BT_0647 (Thiamine phosphate pyrophosphorylase) in Bacteroides thetaiotaomicron

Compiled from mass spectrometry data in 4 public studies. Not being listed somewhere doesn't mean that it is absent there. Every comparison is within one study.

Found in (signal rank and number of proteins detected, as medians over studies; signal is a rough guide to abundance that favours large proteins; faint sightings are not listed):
- cultured cells	no. 940 of 1700 (2 studies, 880 to 1000)
- cultured cells (Bacteroides thetaiotaomicron with Agathobacter rectalis)	no. 1000 of 2000 (1 study)

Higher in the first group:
- egg-white protein vs glucose as sole carbon source, in Bacteroides thetaiotaomicron VPI-5482 cultures in minimal medium: 2.6x (n=3)
- mucin vs glucose as sole carbon source, in Bacteroides thetaiotaomicron VPI-5482 cultures in minimal medium: 3.1x (n=3)
- soy protein vs glucose as sole carbon source, in Bacteroides thetaiotaomicron VPI-5482 cultures in minimal medium: 3.1x (n=3)

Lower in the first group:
- ppGpp0 in rokA deletion vs rokA deletion alone, in whole cells of Bacteroides thetaiotaomicron VPI-5482: 1.8x (n=5)